## Homo sapiens ARPP19 cAMP-regulated phosphoprotein 19 [P56211] (entries 1 to 295 of 590)

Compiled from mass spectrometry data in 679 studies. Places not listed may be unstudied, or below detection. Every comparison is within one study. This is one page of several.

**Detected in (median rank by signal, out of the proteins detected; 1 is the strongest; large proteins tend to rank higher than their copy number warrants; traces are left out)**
- stem cell-derived islets	no. 270 of 4700 (1 study)
- double-positive cells	no. 420 of 5800 (1 study)
- telencephalic organoids	no. 560 of 5900 (1 study)
- mobilized peripheral blood CD34+ cells	no. 680 of 8300 (1 study)
- frontal lobe	no. 460 of 3000 (1 study)
- iPSC-derived retinal pigment epithelium	no. 760 of 7600 (1 study)
- leukemic stem/progenitor cells	no. 780 of 7800 (1 study)
- A549-ACE2 cells (Homo sapiens with Severe acute respiratory syndrome-related coronavirus)	no. 680 of 5700 (1 study)
- iPSC-derived midbrain dopaminergic neurons	no. 760 of 6800 (2 studies, 550 to 970)
- neural progenitor cells	no. 810 of 7300 (3 studies, 550 to 3700)
- neurons	no. 750 of 5800 (1 study)
- Merkel cell carcinoma xenograft tumor (Homo sapiens with Mus musculus)	no. 1100 of 11000 (1 study)
- glioblastoma tumor	no. 630 of 3100 (1 study)
- EBC-1 cells	no. 830 of 5000 (2 studies, 720 to 940)
- endothelial colony forming cells	no. 1100 of 8300 (1 study)
- LX-2 cells	no. 1100 of 7300 (2 studies, 870 to 1200)
- OPM-2 cells	no. 1200 of 8100 (1 study)
- HEK293 Flp-In cells	no. 1200 of 8400 (1 study)
- type 1 skeletal muscle fibers	no. 580 of 1900 (1 study)
- kidney organoids	no. 800 of 3500 (1 study)
- neuroblastoma cells	no. 470 of 1200 (2 studies, 420 to 510)
- SU-DIPGXIII cells	no. 710 of 2600 (1 study)
- iPSC-derived midbrain progenitor cells	no. 1100 of 6700 (1 study)
- colon cancer cells	no. 1100 of 6100 (1 study)
- 2-cell embryo	no. 1200 of 6100 (1 study)
- prostate cancer cells	no. 1500 of 9600 (1 study)
- kidney endothelial cells	no. 1500 of 8500 (1 study)
- iPSC-derived dopaminergic neurons	no. 1500 of 8800 (1 study)
- HGEK-16 gingival keratinocytes (Homo sapiens with Aggregatibacter aphrophilus with Aggregatibacter actinomycetemcomitans)	no. 940 of 3300 (1 study)
- lymphoma cell lines	no. 1600 of 9100 (1 study)
- blood outgrowth endothelial cells	no. 1500 of 8300 (1 study)
- SEM cells	no. 1500 of 8100 (1 study)
- HGEK-16 gingival keratinocytes (Homo sapiens with Aggregatibacter actinomycetemcomitans)	no. 960 of 3300 (1 study)
- lung endothelial cells	no. 1500 of 8500 (1 study)
- BE(2)-C cells	no. 1200 of 5400 (2 studies, 1100 to 1400)
- aortic smooth muscle cells	no. 1200 of 5300 (1 study)
- melanoma tumor	no. 880 of 2700 (1 study)
- SK-MEL-147 cells	no. 1500 of 8000 (1 study)
- diffuse intrinsic pontine glioma cells	no. 860 of 2600 (1 study)
- DAOY cells	no. 1300 of 5900 (2 studies, 1000 to 1600)
- LP-1 cells	no. 1500 of 8100 (1 study)
- HGEK-16 gingival keratinocytes	no. 950 of 3100 (1 study)
- brain endothelial cells	no. 1600 of 8500 (1 study)
- HGEK-16 gingival keratinocytes (Homo sapiens with Aggregatibacter aphrophilus)	no. 1000 of 3300 (1 study)
- GAMG cells	no. 1500 of 7400 (1 study)
- dorsolateral prefrontal cortex	no. 930 of 2800 (1 study)
- cardiac endothelial cells	no. 1600 of 8400 (1 study)
- HUVEC	no. 1500 of 7500 (4 studies, 1400 to 4100)
- platelets	no. 1100 of 3800 (2 studies, 490 to 1700)
- iPSC-derived cardiomyocyte differentiation culture	no. 1200 of 4400 (1 study)
- MCF7-TR cells	no. 660 of 1300 (1 study)
- BeWo b30 cells	no. 1200 of 4000 (1 study)
- LN-229 cells	no. 610 of 1100 (1 study)
- pancreatic cancer cell lines	no. 1100 of 3500 (1 study)
- A2780 cells	no. 1600 of 7300 (3 studies, 1200 to 1900)
- mature monocyte-derived dendritic cells (Homo sapiens with human herpesvirus 1)	no. 1200 of 3800 (1 study)
- Flp-In 293 cells	no. 1600 of 7700 (1 study)
- LPS141 cells	no. 1500 of 6600 (1 study)
- aortic endothelial cells	no. 1500 of 6100 (2 studies, 1300 to 1700)
- hippocampus	no. 1200 of 4100 (2 studies, 1000 to 1500)
- transplanted colon organoids	no. 1300 of 4700 (1 study)
- Jurkat cells	no. 1600 of 6500 (14 studies, middle half 1200 to 1900)
- LGG275 astrocytoma cells	no. 1400 of 5300 (1 study)
- germinal vesicle oocytes	no. 1500 of 6000 (1 study)
- dermal lymphatic endothelial cells	no. 1300 of 4600 (1 study)
- umbilical vein endothelial cells	no. 1500 of 5900 (3 studies, 1300 to 3400)
- PANC-1 and stellate cell co-culture	no. 890 of 2000 (1 study)
- colorectal cancer organoid cells	no. 1400 of 4700 (2 studies, 640 to 2100)
- microglia	no. 1700 of 7200 (1 study)
- bronchial epithelial cells (Homo sapiens with Severe acute respiratory syndrome-related coronavirus)	no. 1500 of 5400 (1 study)
- liver endothelial cells	no. 1800 of 8400 (1 study)
- H460 cells	no. 1600 of 6500 (1 study)
- cerebral cortex	no. 1500 of 5500 (5 studies, 700 to 3200)
- glioblastoma primary cells	no. 1100 of 3200 (1 study)
- monocyte-derived mature dendritic cells	no. 1300 of 3900 (1 study)
- H1299 cells	no. 1700 of 7300 (3 studies, 1300 to 3500)
- KGN cells	no. 1300 of 4100 (3 studies, 1200 to 2400)
- HT-29 cells	no. 2000 of 9100 (3 studies, 1500 to 3800)
- AC16 cells	no. 1700 of 6500 (2 studies, 1500 to 1800)
- neural stem cells	no. 1900 of 8400 (2 studies, 1400 to 2400)
- HaCaT cells	no. 1900 of 8400 (3 studies, 1700 to 2100)
- bronchial epithelial cells (Homo sapiens with Severe acute respiratory syndrome coronavirus 2)	no. 1500 of 5400 (1 study)
- bronchial epithelial cells	no. 1500 of 5500 (1 study)
- T cells	no. 1400 of 4600 (4 studies, 920 to 1700)
- chronic lymphocytic leukemia cells	no. 1300 of 4000 (2 studies, 1100 to 1600)
- skin fibroblasts	no. 1400 of 4500 (3 studies, 390 to 2500)
- OV81.2 cells	no. 1800 of 7200 (1 study)
- blastocyst	no. 1600 of 5800 (1 study)
- colon organoids	no. 1900 of 7500 (1 study)
- neutrophils	no. 1300 of 3800 (2 studies, 850 to 1800)
- cultured adipocytes	no. 1700 of 6000 (1 study)
- Huh7 cells	no. 2100 of 9000 (4 studies, 1200 to 5100)
- podocytes	no. 1200 of 2900 (1 study)
- HEK293 cells	no. 1800 of 7000 (26 studies, middle half 1500 to 2900)
- SK-MEL-2 cells	no. 1800 of 6600 (1 study)
- prefrontal cortex	no. 1600 of 5100 (2 studies, 430 to 2800)
- white matter	no. 1400 of 3600 (3 studies, 870 to 3800)
- monocyte-derived mature dendritic cells (Homo sapiens with Human alphaherpesvirus 1)	no. 1400 of 3900 (1 study)
- mature monocyte-derived dendritic cells (Homo sapiens with human herpesvirus 2)	no. 1400 of 3800 (1 study)
- WM239A cells	no. 2000 of 7200 (1 study)
- lentoid bodies	no. 2200 of 8700 (1 study)
- PANC-1 cells	no. 1900 of 6600 (5 studies, 880 to 2100)
- trophectoderm-like cells	no. 2200 of 8600 (1 study)
- NCI-H1650 cells	no. 1400 of 3300 (1 study)
- induced pluripotent stem cells	no. 2100 of 7900 (12 studies, middle half 1700 to 3300)
- EA.hy926 cells	no. 2100 of 7900 (2 studies, 1600 to 2600)
- Panc 10.05 cells	no. 1800 of 5500 (1 study)
- dermal microvascular endothelial cells	no. 1900 of 6700 (2 studies, 1300 to 2500)
- SH-SY5Y cells	no. 2100 of 7500 (11 studies, middle half 1400 to 4300)
- anterior lens capsule	no. 1800 of 5500 (1 study)
- MV4-11 cells	no. 2000 of 6700 (5 studies, 1700 to 4500)
- RPMI-8226 cells	no. 1900 of 6200 (2 studies, 1700 to 2100)
- U-87 MG cells	no. 2100 of 7900 (2 studies, 1700 to 2600)
- bronchoalveolar lavage fluid	no. 1100 of 2000 (1 study)
- tumor interstitial fluid	no. 1100 of 2200 (1 study)
- RPE1 cells	no. 1600 of 4600 (3 studies, 1300 to 3700)
- NBL-S cells	no. 1500 of 3900 (1 study)
- glioblastoma cells	no. 1500 of 3600 (3 studies, 1000 to 1800)
- brain organoids (Homo sapiens with Oropouche virus)	no. 1800 of 5200 (1 study)
- T-REx-293 cells	no. 2100 of 7100 (2 studies, 1700 to 2400)
- HCT-15 cells	no. 1900 of 5900 (2 studies, 340 to 3400)
- BLM cells	no. 2200 of 7700 (1 study)
- iPSC-derived cardiomyocytes	no. 2000 of 6500 (3 studies, 1200 to 3200)
- Ewing sarcoma cells	no. 2100 of 7300 (1 study)
- pancreatic neuroendocrine neoplasm	no. 2100 of 7000 (1 study)
- U2OS cells	no. 2100 of 7000 (10 studies, middle half 1800 to 2900)
- skeletal muscle	no. 1300 of 2700 (7 studies, 590 to 3000)
- QBI-293 cells	no. 2100 of 7000 (1 study)
- DLD-1 cells	no. 1900 of 5600 (6 studies, 1600 to 4300)
- induced neurons	no. 2200 of 7600 (3 studies, 1900 to 2900)
- iPSC-derived astrocytes (Homo sapiens with JC polyomavirus)	no. 2200 of 7600 (1 study)
- JHOC-5 cells	no. 2100 of 6900 (2 studies, 2100 to 2200)
- stem cell-derived cerebral organoids	no. 1900 of 5600 (1 study)
- A549 cells	no. 2200 of 6900 (19 studies, middle half 1500 to 3500)
- coronary artery endothelial cells	no. 1600 of 3900 (2 studies, 1400 to 1800)
- brain	no. 1800 of 4900 (4 studies, 490 to 2500)
- MCF-7 cells	no. 1800 of 4600 (24 studies, middle half 1100 to 2800)
- brain microvascular endothelial cells	no. 1800 of 4900 (5 studies, 1100 to 2400)
- embryonic stem cells	no. 2500 of 9000 (3 studies, 1100 to 5400)
- hESC-derived organoids	no. 2200 of 7200 (1 study)
- colorectal tumor	no. 2400 of 8000 (2 studies, 1700 to 3000)
- type 2 skeletal muscle fibers	no. 1200 of 1900 (1 study)
- tumor	no. 2100 of 6200 (1 study)
- brainstem organoids	no. 1500 of 3000 (1 study)
- Ramos cells	no. 2000 of 5500 (4 studies, 1100 to 4500)
- HaCaT cells (Homo sapiens with Human alphaherpesvirus 1)	no. 2000 of 5800 (1 study)
- cholangiocytes	no. 2300 of 7500 (1 study)
- HCT116 cells	no. 2000 of 5800 (22 studies, middle half 1800 to 3200)
- Huh7 xenograft tumor (Homo sapiens with Mus musculus)	no. 1800 of 4400 (1 study)
- DKFZ-BT40 cells	no. 2000 of 5600 (1 study)
- iPSC-derived myoblasts	no. 2000 of 5700 (1 study)
- CD8+ T cells	no. 1400 of 2600 (1 study)
- OCI cells	no. 1500 of 2900 (1 study)
- 143B cells	no. 1800 of 4500 (1 study)
- BJ-5ta cells	no. 2200 of 6400 (1 study)
- IMR-32 cells	no. 1600 of 3200 (1 study)
- colon goblet cells	no. 2300 of 6800 (1 study)
- monocyte-derived macrophages	no. 2200 of 6300 (2 studies, 1600 to 2800)
- T-ALL cells	no. 2400 of 7500 (1 study)
- medulloblastoma	no. 2400 of 7700 (2 studies, 1900 to 2900)
- SK-OV-3 cells	no. 1800 of 4400 (2 studies, 1800 to 1900)
- RS4;11 cells	no. 2100 of 5800 (1 study)
- premotor cortex	no. 1700 of 3700 (1 study)
- occipital cortex	no. 1700 of 3800 (1 study)
- U251 cells	no. 2100 of 5400 (3 studies, 1600 to 2400)
- hematopoietic stem cells	no. 1600 of 3500 (1 study)
- pluripotent stem cells	no. 2100 of 5600 (1 study)
- MCF10A cells	no. 2200 of 6300 (7 studies, 1100 to 3700)
- skin organoid epidermis	no. 2300 of 7100 (1 study)
- IGROV1 cells	no. 2000 of 5200 (1 study)
- pluripotent stem cell-derived neurons	no. 1800 of 4100 (1 study)
- left ventricle	no. 2100 of 5300 (4 studies, 1900 to 4000)
- trophoblast stem cells	no. 2000 of 5200 (2 studies, 1900 to 2200)
- intestine	no. 1300 of 2200 (1 study)
- A549-ACE2 cells	no. 2200 of 5700 (3 studies, 740 to 3100)
- KARPAS-45 cells	no. 1700 of 3400 (1 study)
- T24 cells	no. 2500 of 7700 (2 studies, 1200 to 3800)
- RPTEC/TERT1 cells	no. 1800 of 4000 (1 study)
- A549-ACE2 cells (Homo sapiens with Severe acute respiratory syndrome coronavirus 2)	no. 2200 of 5700 (3 studies, 630 to 2700)
- U937 cells	no. 2100 of 5400 (6 studies, 1300 to 4200)
- heart left ventricle	no. 2100 of 5500 (3 studies, 2000 to 2600)
- pancreatic cancer cells	no. 2100 of 5100 (2 studies, 1600 to 2500)
- KMS-34 cells	no. 2000 of 4700 (1 study)
- ME-1 cells	no. 2200 of 5800 (1 study)
- dermal fibroblasts	no. 2200 of 5700 (6 studies, 520 to 2800)
- Huh7 cells (Homo sapiens with Severe acute respiratory syndrome coronavirus 2)	no. 1900 of 4200 (1 study)
- MOLM-13 cells	no. 2500 of 7600 (2 studies, 2100 to 3000)
- PC-3 cells	no. 2500 of 7500 (4 studies, 1600 to 5400)
- AMO-1 cells	no. 2100 of 5300 (1 study)
- A549 cells (Homo sapiens with Severe acute respiratory syndrome coronavirus 2)	no. 1900 of 4100 (4 studies, 1300 to 4300)
- mature monocyte-derived dendritic cells	no. 1800 of 3800 (1 study)
- cerebral organoids	no. 2500 of 7500 (3 studies, 2100 to 4200)
- SKM-1 cells	no. 2300 of 6000 (1 study)
- hippocampal graft (Homo sapiens with Mus musculus)	no. 2600 of 7600 (1 study)
- SK-N-SH cells (Homo sapiens with Severe acute respiratory syndrome coronavirus 2)	no. 2000 of 4600 (1 study)
- SD-1 cells	no. 2200 of 5700 (1 study)
- ES-2 cells	no. 2100 of 4800 (1 study)
- P12-ICHIKAWA cells	no. 1700 of 3300 (1 study)
- SKOV3-IP1 cells	no. 2400 of 6300 (1 study)
- middle temporal gyrus	no. 1700 of 3200 (1 study)
- A431/CCKBR cells	no. 1800 of 3500 (1 study)
- MOLT-16 cells	no. 1700 of 3400 (1 study)
- sensorimotor cortex	no. 1700 of 3200 (1 study)
- interventricular septum	no. 2200 of 5400 (1 study)
- A375R cells	no. 2300 of 5600 (1 study)
- CCRF-CEM cells	no. 1800 of 3600 (1 study)
- BT-474 cells	no. 2700 of 8000 (2 studies, 2500 to 2900)
- mammary xenograft tumor (Homo sapiens with Mus musculus)	no. 2700 of 8100 (1 study)
- THP-1 cells	no. 2400 of 6000 (7 studies, 850 to 3700)
- BT40 cells	no. 2100 of 4600 (1 study)
- pheochromocytoma cells	no. 1800 of 3600 (1 study)
- synovial fibroblasts	no. 2000 of 4100 (2 studies, 1400 to 2500)
- SGBS preadipocytes	no. 1600 of 2600 (1 study)
- HepG2 cells	no. 2700 of 7700 (13 studies, middle half 2300 to 3400)
- RCC4 cells	no. 2400 of 6300 (1 study)
- HEL cells	no. 2300 of 5500 (1 study)
- OVCAR-3 cells	no. 2900 of 8700 (2 studies, 2400 to 3300)
- regulatory T cells	no. 1700 of 3100 (1 study)
- differentiated neural progenitor cells	no. 2400 of 5900 (1 study)
- HMy2.C1R cells	no. 2700 of 7700 (1 study)
- SeAx cells	no. 1800 of 3500 (1 study)
- ALL-SIL cells	no. 1800 of 3300 (1 study)
- high-grade glioma	no. 2100 of 4600 (1 study)
- OCI-AML5 cells	no. 2400 of 5900 (1 study)
- right atrium	no. 2300 of 5200 (1 study)
- lung microvascular endothelial cells	no. 2100 of 4600 (1 study)
- SW480 cells	no. 2900 of 8500 (3 studies, 1800 to 3900)
- LS174T cells	no. 2500 of 6000 (1 study)
- head and neck squamous cell carcinoma tumor	no. 3100 of 9200 (1 study)
- SK-MEL-239 cells	no. 2200 of 4700 (1 study)
- adipocytes	no. 2000 of 3700 (2 studies, 1800 to 2100)
- KG-1a cells	no. 2500 of 6000 (1 study)
- MCF7 and T47D cells	no. 2800 of 7400 (1 study)
- HEK293T cells	no. 2500 of 6200 (19 studies, middle half 1400 to 3000)
- mammary epithelial and breast cancer cell lines	no. 2100 of 4300 (1 study)
- AGS cells	no. 2600 of 6400 (2 studies, 1700 to 3500)
- iPS cells	no. 2000 of 3800 (4 studies, 1100 to 3000)
- myoblasts (Homo sapiens with Zika virus)	no. 1900 of 3300 (1 study)
- substantia nigra	no. 2300 of 5000 (2 studies, 1800 to 2800)
- ARPE-19 cells	no. 2700 of 6600 (2 studies, 1400 to 3900)
- OV231 cells	no. 2800 of 7200 (1 study)
- medulloblastoma tumor	no. 3000 of 8300 (1 study)
- HD-MB03 cells	no. 2200 of 4300 (2 studies, 1900 to 2400)
- NLF cells	no. 2000 of 3600 (1 study)
- A431 cells	no. 3000 of 8000 (2 studies, 1900 to 4000)
- A375 cells	no. 2700 of 6500 (8 studies, middle half 1700 to 3300)
- myoblasts	no. 1900 of 3400 (1 study)
- HFF-1 cells	no. 2800 of 7200 (2 studies, 1900 to 3700)
- melanoma	no. 2900 of 7300 (3 studies, 2600 to 2900)
- meibomian gland carcinoma cells	no. 2100 of 3800 (1 study)
- tonsil	no. 2400 of 5000 (1 study)
- A549 cells (Homo sapiens with Influenza A virus)	no. 3200 of 8800 (2 studies, 1700 to 4700)
- MDA-MB-231 cells	no. 2400 of 5100 (19 studies, middle half 1600 to 3200)
- CD34+ hematopoietic stem/progenitor cells	no. 2800 of 7000 (1 study)
- AC16 cells (Homo sapiens with Severe acute respiratory syndrome coronavirus 2)	no. 2200 of 4400 (1 study)
- HUVEC-CS cells	no. 2600 of 5900 (1 study)
- OCI-AML3 cells	no. 2200 of 4300 (3 studies, 1500 to 3300)
- HFE145 cells	no. 1700 of 2400 (1 study)
- K562 cells	no. 2800 of 6500 (12 studies, middle half 2200 to 3100)
- JSQ-3 cells	no. 1900 of 3300 (1 study)
- iPSC-derived neurons	no. 2800 of 6800 (6 studies, 1100 to 3600)
- A1847 cells	no. 2300 of 4400 (1 study)
- NCI-H2030 cells	no. 2700 of 6200 (1 study)
- blood neutrophils	no. 2200 of 4000 (3 studies, 2000 to 2400)
- soleus muscle	no. 2100 of 3600 (1 study)
- SK-N-BE(2) cells	no. 2800 of 6600 (2 studies, 2600 to 3000)
- N/TERT keratinocytes	no. 2400 of 4700 (1 study)
- DKFZ-BT66 cells	no. 2600 of 5700 (1 study)
- OCI-AML2 cells	no. 2500 of 5200 (2 studies, 2200 to 2800)
- imBMEP-A cells	no. 2100 of 3500 (1 study)
- NB4 cells	no. 2700 of 6000 (1 study)
- paraganglioma	no. 2000 of 3500 (1 study)
- bladder cancer cell lines	no. 2400 of 4900 (1 study)
- H441 cells	no. 3100 of 7700 (2 studies, 2600 to 3500)
- IMR-90 cells	no. 3200 of 8500 (1 study)
- HAP1 cells	no. 3000 of 7100 (9 studies, middle half 1400 to 3100)
- AML cells	no. 2700 of 6000 (3 studies, 2100 to 3200)
- pancreatic islets	no. 2600 of 5200 (2 studies, 1200 to 3900)
- SQ20B cells	no. 2000 of 3200 (1 study)
- bone marrow mesenchymal stromal cells	no. 2700 of 5800 (1 study)
- EOL-1 cells	no. 2700 of 5900 (1 study)
- embryoid bodies	no. 2500 of 4700 (1 study)
- HK-2 cells (Homo sapiens with Severe acute respiratory syndrome coronavirus 2)	no. 2400 of 4300 (1 study)
- ML-2 cells	no. 2700 of 5800 (1 study)
- keratinocytes	no. 2300 of 4000 (3 studies, 1300 to 2600)
- MEG-01 cells	no. 3100 of 7300 (2 studies, 2300 to 3800)
- SET-2 cells	no. 2800 of 5900 (1 study)
- SCC61 cells	no. 2100 of 3300 (1 study)
- fibroblastic foci	no. 1900 of 2700 (1 study)
- SNU-C5 cells (Homo sapiens with Escherichia coli)	no. 3500 of 9100 (1 study)
- iPSC-derived macrophages	no. 2900 of 6400 (2 studies, 2000 to 3800)
- cancer cell lines	no. 3100 of 7300 (1 study)
- renal proximal tubular epithelial cells (Homo sapiens with BK polyomavirus)	no. 2900 of 6400 (1 study)
- NIH:OVCAR-3 cells	no. 2600 of 4900 (1 study)
- MM.1S cells	no. 2800 of 5900 (7 studies, 780 to 4400)